## Aspartyl-Glycine

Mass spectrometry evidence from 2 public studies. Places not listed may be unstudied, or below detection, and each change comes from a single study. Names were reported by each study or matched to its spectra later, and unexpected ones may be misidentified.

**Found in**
  feces (Homo sapiens) | 1 study
  CD8+ T cells (Mus musculus) | 1 study

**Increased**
  colorectal cancer vs healthy controls, in human feces: 1.7× (n=30)

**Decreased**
  G6pd knockout vs G6pd control, in activated splenic naive CD8+ T cells from male C57BL/6J mice, cultured with anti-CD3, anti-CD28 and IL-2 for 24 h: 11× (n=3)